## SEC24 homolog C, COPII coat complex component (SEC24C), Felis catus

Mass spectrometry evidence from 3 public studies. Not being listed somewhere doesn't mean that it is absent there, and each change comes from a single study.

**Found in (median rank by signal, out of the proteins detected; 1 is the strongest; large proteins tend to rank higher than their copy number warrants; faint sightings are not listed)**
• renal cortex  #950 of 2600 (1 study)
• renal medulla  #1100 of 2400 (1 study)
• skeletal muscle  #1200 of 2100 (1 study)
• connective tissue  #1200 of 1800 (1 study)
• oocytes  #1900 of 3200 (1 study)